D-ribitol-5-phosphate cytidylyltransferase (CRPPA) in Homo sapiens

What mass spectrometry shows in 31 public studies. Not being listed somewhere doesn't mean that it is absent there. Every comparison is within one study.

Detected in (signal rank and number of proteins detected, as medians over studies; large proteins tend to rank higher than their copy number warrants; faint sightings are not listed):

• trophectoderm-like cells: no. 1500 of 8600 (1 study)
• white matter: no. 2100 of 6900 (1 study)
• cerebral cortex: no. 3400 of 5500 (1 study)
• H460 cells: no. 4000 of 6500 (1 study)
• K562 cells: no. 4200 of 7200 (6 studies, 3600 to 4700)
• pancreatic islets: no. 4400 of 6900 (1 study)
• prefrontal cortex: no. 5000 of 8500 (1 study)
• exocrine pancreas: no. 4500 of 6700 (1 study)
• MCF7 and T47D cells: no. 4900 of 7400 (1 study)
• MEL202 R625G-DEG cells: no. 5100 of 7900 (1 study)
• iPSC-derived dopaminergic neurons: no. 5500 of 8800 (1 study)
• MEG-01 cells: no. 5100 of 7400 (1 study)
• MDA-MB-468 cells: no. 6400 of 11000 (1 study)
• colorectal tumor: no. 6800 of 10000 (1 study)

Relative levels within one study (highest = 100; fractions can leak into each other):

• CAL-51 cells 100, HCC1419 cells 79, BT-20 cells 75, HCC1143 cells 57, down to SUM149PT cells 41
• PEER cells 100, MOLT-13 cells 84, ALL-PO cells 47, HPB-ALL cells 47, down to A3 cells 11

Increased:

• embryoid body differentiation vs undifferentiated stem cells — embryoid bodies differentiated from human HS980 embryonic stem cells vs human HS980 embryonic stem cells — 1.7x (n=3)
• day 1 vs day 0 of neuronal differentiation — H9 human embryonic stem cells differentiating into induced neurons by NGN2 induction — 2x (n=2)
• day 2 vs day 0 of neuronal differentiation — H9 human embryonic stem cells differentiating into induced neurons by NGN2 induction — 2.7x (n=2)
• day 4 vs day 0 of neuronal differentiation — H9 human embryonic stem cells differentiating into induced neurons by NGN2 induction — 4.4x (n=2)
• day 6 vs day 0 of neuronal differentiation — H9 human embryonic stem cells differentiating into induced neurons by NGN2 induction — 5.6x (n=2); this study has 3 more such comparisons
• day 7 of neuronal induction vs undifferentiated iPSCs — human iPSC-derived cells carrying doxycycline-inducible NGN2, cultured feeder-free — quantified only in Day 7 neurons (n=3)
• day 14 of neuronal induction vs undifferentiated iPSCs — human iPSC-derived cells carrying doxycycline-inducible NGN2, cultured feeder-free — quantified only in Day 14 neurons (n=3)
• day 60 vs day 5 of maturation, cTnC D65A mutant — human iPSC-derived cardiomyocytes — 6.3x (n=3)
• day 17 of differentiation vs day 0 — human induced pluripotent stem cells differentiated into keratinocytes in culture — 3.6x (n=5)
• day 10 of neuronal differentiation vs undifferentiated iPSCs — human KOLF2.1J iPSCs differentiated into neurons in culture — quantified only in day 10 (n=5)
• day 14 of neuronal differentiation vs undifferentiated iPSCs — human KOLF2.1J iPSCs differentiated into neurons in culture — quantified only in day 14 (n=5)
• day 21 of neuronal differentiation vs undifferentiated iPSCs — human KOLF2.1J iPSCs differentiated into neurons in culture — quantified only in day 21 (n=5)
• day 28 of neuronal differentiation vs undifferentiated iPSCs — human KOLF2.1J iPSCs differentiated into neurons in culture — quantified only in day 28 (n=5)
• day 3 vs day 0 of neuronal induction, 2D culture — human ReNcell neural stem cells differentiated into neurons — 1.7x (n=2)
• day 8 vs day 0 of neuronal induction, 2D culture — human ReNcell neural stem cells differentiated into neurons — 2.3x (n=2)
• day 18 vs day 0 of neuronal induction, 2D culture — human ReNcell neural stem cells differentiated into neurons — 2.5x (n=2)
• day 8 vs day 0 of neuronal induction, 3D culture — human ReNcell neural stem cells differentiated into neurons — 1.4x (n=2)
• 2 days after wounding vs 1 day after wounding — full-thickness skin biopsies from leg wounds of healthy older adults — 1.9x (n=14)
• early-onset Alzheimer's disease vs age-matched cognitively unimpaired younger controls — post-mortem middle temporal lobe grey matter from human donors — 2x (n=11)

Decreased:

• iPSC 201B7 vs parental dermal fibroblasts — human induced pluripotent stem cells 201B7 vs human dermal fibroblasts HDF1388 in culture — quantified only in Fibroblasts (n=3)
• passage 0 vs day 17 of differentiation — human induced pluripotent stem cells differentiated into keratinocytes in culture — 1.5x (n=5)
• SW620 vs SW480 cells — human SW620 colorectal adenocarcinoma cells vs human SW480 colorectal adenocarcinoma cells — 1.4x (n=3)